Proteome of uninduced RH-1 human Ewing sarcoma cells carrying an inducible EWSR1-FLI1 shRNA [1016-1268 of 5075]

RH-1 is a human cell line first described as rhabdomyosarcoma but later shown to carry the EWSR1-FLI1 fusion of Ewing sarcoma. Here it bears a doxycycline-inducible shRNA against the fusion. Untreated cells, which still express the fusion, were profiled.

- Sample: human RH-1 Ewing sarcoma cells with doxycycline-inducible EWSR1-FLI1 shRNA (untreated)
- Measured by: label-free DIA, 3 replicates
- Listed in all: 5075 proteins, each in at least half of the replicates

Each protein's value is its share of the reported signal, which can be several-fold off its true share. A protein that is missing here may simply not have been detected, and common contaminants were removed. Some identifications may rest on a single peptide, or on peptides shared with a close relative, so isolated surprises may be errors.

1016. ADNP – Activity-dependent neuroprotector homeobox protein [0.016%]
1017. GNAI3 – Guanine nucleotide-binding protein G(i) subunit alpha-3 [0.015%]
1018. TSR1 – Pre-rRNA-processing protein TSR1 homolog [0.015%]
1019. DNM2 – Dynamin-2 [0.015%]
1020. GALK1 – Galactokinase [0.015%]
1021. PAIP1 – Polyadenylate-binding protein-interacting protein 1 [0.015%]
1022. ARL3 – ADP-ribosylation factor-like protein 3 [0.015%]
1023. FKBP3 – Peptidyl-prolyl cis-trans isomerase FKBP3 [0.015%]
1024. TPM3 – Tropomyosin alpha-3 chain [0.015%]
1025. NAGK – N-acetyl-D-glucosamine kinase [0.015%]
1026. RPL37A – Large ribosomal subunit protein eL43 [0.015%]
1027. CYRIB – CYFIP-related Rac1 interactor B [0.015%]
1028. TTLL12 – Tubulin--tyrosine ligase-like protein 12 [0.015%]
1029. ACO1 – Cytoplasmic aconitate hydratase [0.015%]
1030. COPE – Coatomer subunit epsilon [0.015%]
1031. SPART – Spartin [0.015%]
1032. NIFK – MKI67 FHA domain-interacting nucleolar phosphoprotein [0.015%]
1033. KPNA3 – Importin subunit alpha-4 [0.015%]
1034. SRSF6 – Serine/arginine-rich splicing factor 6 [0.015%]
1035. MICOS13 – MICOS complex subunit MIC13 [0.015%]
1036. EFHD1 – EF-hand domain-containing protein D1 [0.015%]
1037. KDM1A – Lysine-specific histone demethylase 1A [0.015%]
1038. IMPDH1 – Inosine-5'-monophosphate dehydrogenase 1 [0.015%]
1039. GRSF1 – G-rich sequence factor 1 [0.015%]
1040. DIS3 – Exosome complex exonuclease RRP44 [0.015%]
1041. TLR2 – Toll-like receptor 2 [0.015%]
1042. ACAT2 – Acetyl-CoA acetyltransferase, cytosolic [0.015%]
1043. TNKS1BP1 – 182 kDa tankyrase-1-binding protein [0.015%]
1044. TIMM44 – Mitochondrial import inner membrane translocase subunit TIM44 [0.015%]
1045. SAR1A – Small COPII coat GTPase SAR1A [0.015%]
1046. SEC22B – Vesicle-trafficking protein SEC22b [0.015%]
1047. GET3 – ATPase GET3 [0.015%]
1048. CPNE1 – Copine-1 [0.015%]
1049. PMPCB – Mitochondrial-processing peptidase subunit beta [0.015%]
1050. TCERG1 – Transcription elongation regulator 1 [0.015%]
1051. SLC26A6 – Solute carrier family 26 member 6 [0.015%]
1052. DOHH – Deoxyhypusine hydroxylase [0.015%]
1053. KPNA1 – Importin subunit alpha-5 [0.015%]
1054. FDPS – Farnesyl pyrophosphate synthase [0.015%]
1055. ACAD9 – Complex I assembly factor ACAD9, mitochondrial [0.015%]
1056. KPNA6 – Importin subunit alpha-7 [0.015%]
1057. OGT – UDP-N-acetylglucosamine--peptide N-acetylglucosaminyltransferase 110 kDa subunit [0.015%]
1058. HACD3 – Very-long-chain (3R)-3-hydroxyacyl-CoA dehydratase 3 [0.015%]
1059. CRIP2 – Cysteine-rich protein 2 [0.015%]
1060. CBX5 – Chromobox protein homolog 5 [0.015%]
1061. PRKAR1A – cAMP-dependent protein kinase type I-alpha regulatory subunit [0.015%]
1062. ZNF638 – Zinc finger protein 638 [0.015%]
1063. DNAJA2 – DnaJ homolog subfamily A member 2 [0.015%]
1064. NDUFS3 – NADH dehydrogenase [ubiquinone] iron-sulfur protein 3, mitochondrial [0.014%]
1065. PSMD4 – 26S proteasome non-ATPase regulatory subunit 4 [0.014%]
1066. CAPN1 – Calpain-1 catalytic subunit [0.014%]
1067. FAM167B – Protein FAM167B [0.014%]
1068. CSNK2B – Casein kinase II subunit beta [0.014%]
1069. TCF25 – Ribosome quality control complex subunit TCF25 [0.014%]
1070. RFC1 – Replication factor C subunit 1 [0.014%]
1071. NADSYN1 – Glutamine-dependent NAD(+) synthetase [0.014%]
1072. PSMD14 – 26S proteasome non-ATPase regulatory subunit 14 [0.014%]
1073. AP3B1 – AP-3 complex subunit beta-1 [0.014%]
1074. UFL1 – E3 UFM1-protein ligase 1 [0.014%]
1075. SMG7 – Nonsense-mediated mRNA decay factor SMG7 [0.014%]
1076. SMS – Spermine synthase [0.014%]
1077. DCTPP1 – dCTP pyrophosphatase 1 [0.014%]
1078. SGTA – Small glutamine-rich tetratricopeptide repeat-containing protein alpha [0.014%]
1079. PPME1 – Protein phosphatase methylesterase 1 [0.014%]
1080. PSPC1 – Paraspeckle component 1 [0.014%]
1081. GINS1 – DNA replication complex GINS protein PSF1 [0.014%]
1082. HSPE1 – 10 kDa heat shock protein, mitochondrial [0.014%]
1083. FBLL1 – RNA 2'-O-methyltransferase FBLL1 [0.014%]
1084. NT5C – 5'(3')-deoxyribonucleotidase, cytosolic type [0.014%]
1085. ASCC3 – Activating signal cointegrator 1 complex subunit 3 [0.014%]
1086. RPS12 – Small ribosomal subunit protein eS12 [0.014%]
1087. EWSR1 – RNA-binding protein EWS [0.014%]
1088. APMAP – Adipocyte plasma membrane-associated protein [0.014%]
1089. VBP1 – Prefoldin subunit 3 [0.014%]
1090. PRDX5 – Peroxiredoxin-5, mitochondrial [0.014%]
1091. GSTM4 – Glutathione S-transferase Mu 4 [0.014%]
1092. GNL1 – Guanine nucleotide-binding protein-like 1 [0.014%]
1093. NDUFA4 – Cytochrome c oxidase subunit NDUFA4 [0.014%]
1094. VWA8 – von Willebrand factor A domain-containing protein 8 [0.014%]
1095. MACROH2A2 – Core histone macro-H2A.2 [0.014%]
1096. PYCR3 – Pyrroline-5-carboxylate reductase 3 [0.014%]
1097. DHCR24 – Delta(24)-sterol reductase [0.014%]
1098. KANK3 – KN motif and ankyrin repeat domain-containing protein 3 [0.014%]
1099. GAA – Lysosomal alpha-glucosidase [0.014%]
1100. ATP6V1B2 – V-type proton ATPase subunit B, brain isoform [0.014%]
1101. PMPCA – Mitochondrial-processing peptidase subunit alpha [0.014%]
1102. DAP3 – Small ribosomal subunit protein mS29 [0.014%]
1103. TGFBI – Transforming growth factor-beta-induced protein ig-h3 [0.014%]
1104. AK3 – GTP:AMP phosphotransferase AK3, mitochondrial [0.014%]
1105. CHMP5 – Charged multivesicular body protein 5 [0.014%]
1106. RPA2 – Replication protein A 32 kDa subunit [0.014%]
1107. LAMB2 – Laminin subunit beta-2 [0.014%]
1108. UGDH – UDP-glucose 6-dehydrogenase [0.014%]
1109. SEC63 – Translocation protein SEC63 homolog [0.014%]
1110. NDUFA9 – NADH dehydrogenase [ubiquinone] 1 alpha subcomplex subunit 9, mitochondrial [0.014%]
1111. POLR1A – DNA-directed RNA polymerase I subunit RPA1 [0.014%]
1112. NSDHL – Sterol-4-alpha-carboxylate 3-dehydrogenase, decarboxylating [0.014%]
1113. WAPL – Wings apart-like protein homolog [0.014%]
1114. NIBAN1 – Protein Niban 1 [0.014%]
1115. NCKAP1 – Nck-associated protein 1 [0.014%]
1116. PMVK – Phosphomevalonate kinase [0.014%]
1117. COPS3 – COP9 signalosome complex subunit 3 [0.014%]
1118. ACAA2 – 3-ketoacyl-CoA thiolase, mitochondrial [0.014%]
1119. POP1 – Ribonucleases P/MRP protein subunit POP1 [0.013%]
1120. PPP5C – Serine/threonine-protein phosphatase 5 [0.013%]
1121. UBXN4 – UBX domain-containing protein 4 [0.013%]
1122. ARID1A – AT-rich interactive domain-containing protein 1A [0.013%]
1123. CPSF2 – Cleavage and polyadenylation specificity factor subunit 2 [0.013%]
1124. KANK2 – KN motif and ankyrin repeat domain-containing protein 2 [0.013%]
1125. IDH3B – Isocitrate dehydrogenase [NAD] subunit beta, mitochondrial [0.013%]
1126. EIF4G3 – Eukaryotic translation initiation factor 4 gamma 3 [0.013%]
1127. MCMBP – Mini-chromosome maintenance complex-binding protein [0.013%]
1128. NME2 – Nucleoside diphosphate kinase B [0.013%]
1129. TBCD – Tubulin-specific chaperone D [0.013%]
1130. ARPC4 – Actin-related protein 2/3 complex subunit 4 [0.013%]
1131. TIPRL – TIP41-like protein [0.013%]
1132. EFNB1 – Ephrin-B1 [0.013%]
1133. MRE11 – Double-strand break repair protein MRE11 [0.013%]
1134. PAFAH1B2 – Platelet-activating factor acetylhydrolase IB subunit alpha2 [0.013%]
1135. ADSL – Adenylosuccinate lyase [0.013%]
1136. PTBP2 – Polypyrimidine tract-binding protein 2 [0.013%]
1137. SART1 – U4/U6.U5 tri-snRNP-associated protein 1 [0.013%]
1138. PSMB3 – Proteasome subunit beta type-3 [0.013%]
1139. GNAI2 – Guanine nucleotide-binding protein G(i) subunit alpha-2 [0.013%]
1140. VILL – Villin-like protein [0.013%]
1141. ACACA – Acetyl-CoA carboxylase 1 [0.013%]
1142. KIF4A – Chromosome-associated kinesin KIF4A [0.013%]
1143. CNP – 2',3'-cyclic-nucleotide 3'-phosphodiesterase [0.013%]
1144. DLAT – Dihydrolipoyllysine-residue acetyltransferase component of pyruvate dehydrogenase complex, mitochondrial [0.013%]
1145. GLUD1 – Glutamate dehydrogenase 1, mitochondrial [0.013%]
1146. CUL3 – Cullin-3 [0.013%]
1147. RPS27 – Small ribosomal subunit protein eS27 [0.013%]
1148. TRIP13 – Pachytene checkpoint protein 2 homolog [0.013%]
1149. PPP1R8 – Nuclear inhibitor of protein phosphatase 1 [0.013%]
1150. RFC2 – Replication factor C subunit 2 [0.013%]
1151. HSP90AA4P – Putative heat shock protein HSP 90-alpha A4 [0.013%]
1152. BRIX1 – Ribosome biogenesis protein BRX1 homolog [0.013%]
1153. SNX2 – Sorting nexin-2 [0.013%]
1154. SSBP1 – Single-stranded DNA-binding protein, mitochondrial [0.013%]
1155. RAB2A – Ras-related protein Rab-2A [0.013%]
1156. TSFM – Elongation factor Ts, mitochondrial [0.013%]
1157. ILVBL – 2-hydroxyacyl-CoA lyase 2 [0.013%]
1158. WTAP – Pre-mRNA-splicing regulator WTAP [0.013%]
1159. PDAP1 – 28 kDa heat- and acid-stable phosphoprotein [0.013%]
1160. TPP2 – Tripeptidyl-peptidase 2 [0.013%]
1161. VIRMA – Protein virilizer homolog [0.013%]
1162. NCOA5 – Nuclear receptor coactivator 5 [0.013%]
1163. GLOD4 – Glyoxalase domain-containing protein 4 [0.013%]
1164. MPHOSPH10 – U3 small nucleolar ribonucleoprotein protein MPP10 [0.013%]
1165. FAF2 – FAS-associated factor 2 [0.013%]
1166. DNAJB4 – DnaJ homolog subfamily B member 4 [0.013%]
1167. CHMP4B – Charged multivesicular body protein 4b [0.013%]
1168. PPP6R3 – Serine/threonine-protein phosphatase 6 regulatory subunit 3 [0.013%]
1169. COPS2 – COP9 signalosome complex subunit 2 [0.013%]
1170. NANS – N-acetylneuraminate-9-phosphate synthase [0.013%]
1171. HADH – Hydroxyacyl-coenzyme A dehydrogenase, mitochondrial [0.013%]
1172. SNX1 – Sorting nexin-1 [0.013%]
1173. SLC6A9 – Sodium- and chloride-dependent glycine transporter 1 [0.013%]
1174. APAF1 – Apoptotic protease-activating factor 1 [0.013%]
1175. EBNA1BP2 – Probable rRNA-processing protein EBP2 [0.013%]
1176. CHLSN – Protein cholesin [0.013%]
1177. RALGPS2 – Ras-specific guanine nucleotide-releasing factor RalGPS2 [0.012%]
1178. CCAR1 – Cell division cycle and apoptosis regulator protein 1 [0.012%]
1179. CLPX – ATP-dependent clpX-like chaperone, mitochondrial [0.012%]
1180. PSMD7 – 26S proteasome non-ATPase regulatory subunit 7 [0.012%]
1181. DCPS – m7GpppX diphosphatase [0.012%]
1182. MAN2C1 – Alpha-mannosidase 2C1 [0.012%]
1183. DPYSL3 – Dihydropyrimidinase-related protein 3 [0.012%]
1184. ZFR – Zinc finger RNA-binding protein [0.012%]
1185. STAU2 – Double-stranded RNA-binding protein Staufen homolog 2 [0.012%]
1186. UTP20 – Small subunit processome component 20 homolog [0.012%]
1187. UBTF – Nucleolar transcription factor 1 [0.012%]
1188. LRATD2 – Protein LRATD2 [0.012%]
1189. COL15A1 – Collagen alpha-1(XV) chain [0.012%]
1190. TECR – Very-long-chain enoyl-CoA reductase [0.012%]
1191. NELFB – Negative elongation factor B [0.012%]
1192. SPR – Sepiapterin reductase [0.012%]
1193. GTPBP1 – GTP-binding protein 1 [0.012%]
1194. KIF23 – Kinesin-like protein KIF23 [0.012%]
1195. ENTPD3 – Ectonucleoside triphosphate diphosphohydrolase 3 [0.012%]
1196. EIF4A2 – Eukaryotic initiation factor 4A-II [0.012%]
1197. ABCD3 – ATP-binding cassette sub-family D member 3 [0.012%]
1198. THOC2 – THO complex subunit 2 [0.012%]
1199. NDUFV1 – NADH dehydrogenase [ubiquinone] flavoprotein 1, mitochondrial [0.012%]
1200. ATP1B3 – Sodium/potassium-transporting ATPase subunit beta-3 [0.012%]
1201. LRPAP1 – Alpha-2-macroglobulin receptor-associated protein [0.012%]
1202. UFD1 – Ubiquitin recognition factor in ER-associated degradation protein 1 [0.012%]
1203. HEATR5B – HEAT repeat-containing protein 5B [0.012%]
1204. SSR4 – Translocon-associated protein subunit delta [0.012%]
1205. SMARCB1 – SWI/SNF-related matrix-associated actin-dependent regulator of chromatin subfamily B member 1 [0.012%]
1206. CPSF3 – Cleavage and polyadenylation specificity factor subunit 3 [0.012%]
1207. PCDHGC4 – Protocadherin gamma-C4 [0.012%]
1208. PPAT – Amidophosphoribosyltransferase [0.012%]
1209. SEC24C – Protein transport protein Sec24C [0.012%]
1210. DAZAP1 – DAZ-associated protein 1 [0.012%]
1211. RPS27A – Ubiquitin-ribosomal protein eS31 fusion protein [0.012%]
1212. MYOM2 – Myomesin-2 [0.012%]
1213. UAP1 – UDP-N-acetylhexosamine pyrophosphorylase [0.012%]
1214. S100A11 – Protein S100-A11 [0.012%]
1215. ARF5 – ADP-ribosylation factor 5 [0.012%]
1216. TBC1D15 – TBC1 domain family member 15 [0.012%]
1217. LUC7L3 – Luc7-like protein 3 [0.012%]
1218. BCAS3 – BCAS3 microtubule associated cell migration factor [0.012%]
1219. LSS – Lanosterol synthase [0.012%]
1220. TOP2B – DNA topoisomerase 2-beta [0.012%]
1221. WDR77 – Methylosome protein WDR77 [0.012%]
1222. ECI2 – Enoyl-CoA delta isomerase 2 [0.012%]
1223. RNPEP – Aminopeptidase B [0.012%]
1224. COPS8 – COP9 signalosome complex subunit 8 [0.012%]
1225. TXNDC5 – Thioredoxin domain-containing protein 5 [0.012%]
1226. NUP98 – Nuclear pore complex protein Nup98-Nup96 [0.012%]
1227. MDC1 – Mediator of DNA damage checkpoint protein 1 [0.012%]
1228. NUP107 – Nuclear pore complex protein Nup107 [0.012%]
1229. TPM4 – Tropomyosin alpha-4 chain [0.012%]
1230. ARF4 – ADP-ribosylation factor 4 [0.012%]
1231. XPNPEP1 – Xaa-Pro aminopeptidase 1 [0.012%]
1232. RAVER1 – Ribonucleoprotein PTB-binding 1 [0.012%]
1233. UNC45A – Protein unc-45 homolog A [0.012%]
1234. NUP214 – Nuclear pore complex protein Nup214 [0.012%]
1235. MTA3 – Metastasis-associated protein MTA3 [0.012%]
1236. UBE2O – (E3-independent) E2 ubiquitin-conjugating enzyme [0.012%]
1237. IFIT3 – Interferon-induced protein with tetratricopeptide repeats 3 [0.012%]
1238. ARPC3 – Actin-related protein 2/3 complex subunit 3 [0.012%]
1239. ERP44 – Endoplasmic reticulum resident protein 44 [0.012%]
1240. SNW1 – SNW domain-containing protein 1 [0.012%]
1241. CTTN – Src substrate cortactin [0.012%]
1242. SHC1 – SHC-transforming protein 1 [0.012%]
1243. PIGT – GPI-anchor transamidase component PIGT [0.012%]
1244. GOLIM4 – Golgi integral membrane protein 4 [0.012%]
1245. STAT6 – Signal transducer and activator of transcription 6 [0.012%]
1246. TM9SF3 – Transmembrane 9 superfamily member 3 [0.012%]
1247. NVL – Nuclear valosin-containing protein-like [0.012%]
1248. ANAPC1 – Anaphase-promoting complex subunit 1 [0.012%]
1249. AP2M1 – AP-2 complex subunit mu [0.012%]
1250. PPA2 – Inorganic pyrophosphatase 2, mitochondrial [0.012%]
1251. PQBP1 – Polyglutamine-binding protein 1 [0.011%]
1252. PPCS – Phosphopantothenate--cysteine ligase [0.011%]
1253. MCCC2 – Methylcrotonoyl-CoA carboxylase beta chain, mitochondrial [0.011%]
1254. GTF2H1 – General transcription factor IIH subunit 1 [0.011%]
1255. KIF2A – Kinesin-like protein KIF2A [0.011%]
1256. UCHL5 – Ubiquitin carboxyl-terminal hydrolase isozyme L5 [0.011%]
1257. VASP – Vasodilator-stimulated phosphoprotein [0.011%]
1258. MAP4K4 – Mitogen-activated protein kinase kinase kinase kinase 4 [0.011%]
1259. NAP1L4 – Nucleosome assembly protein 1-like 4 [0.011%]
1260. ADRM1 – Proteasomal ubiquitin receptor ADRM1 [0.011%]
1261. ITGB1 – Integrin beta-1 [0.011%]
1262. PKN2 – Serine/threonine-protein kinase N2 [0.011%]
1263. GOLGB1 – Golgin subfamily B member 1 [0.011%]
1264. EIF2AK2 – Interferon-induced, double-stranded RNA-activated protein kinase [0.011%]
1265. KLHL7 – Kelch-like protein 7 [0.011%]
1266. EHMT2 – Histone-lysine N-methyltransferase EHMT2 [0.011%]
1267. BLVRA – Biliverdin reductase A [0.011%]
1268. PRPS1 – Ribose-phosphate pyrophosphokinase 1 [0.011%]